## Alcohol dehydrogenase B (adhB), Mycobacterium tuberculosis

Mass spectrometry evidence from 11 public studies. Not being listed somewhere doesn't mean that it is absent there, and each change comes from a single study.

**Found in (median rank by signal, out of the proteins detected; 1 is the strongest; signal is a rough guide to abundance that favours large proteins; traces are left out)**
• cultured cells  rank 190 of 2000 (11 studies, middle half 72 to 310)

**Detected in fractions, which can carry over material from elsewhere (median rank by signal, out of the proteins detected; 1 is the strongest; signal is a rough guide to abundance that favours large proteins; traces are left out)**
• cultured cells, culture medium  rank 180 of 780 (1 study)

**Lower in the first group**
• Mycobacterium tuberculosis H37Rv cultures in Sauton's medium; zinc-limited vs zinc-replete medium: 18x (n=3)